rpmF (Large ribosomal subunit protein bL32), Bacillus subtilis

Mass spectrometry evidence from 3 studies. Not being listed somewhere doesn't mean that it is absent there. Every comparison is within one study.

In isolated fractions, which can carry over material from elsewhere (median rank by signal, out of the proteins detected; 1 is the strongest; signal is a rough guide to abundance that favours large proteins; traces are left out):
* cultured cells, soluble fraction  #330 of 1700 (1 study)

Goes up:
* Bacillus subtilis strain 168 (KM0) cells grown in mineral salt medium | 75 g/L surfactin (10 min) vs untreated | 4-fold (n=3)
* Bacillus subtilis PY79 cells with stop codons in rsbRA and rsbS and deletion of other stressosome components | 3% ethanol (60 min) vs untreated, in rsbRA/rsbS stop-codon strain | 1.7-fold (n=3)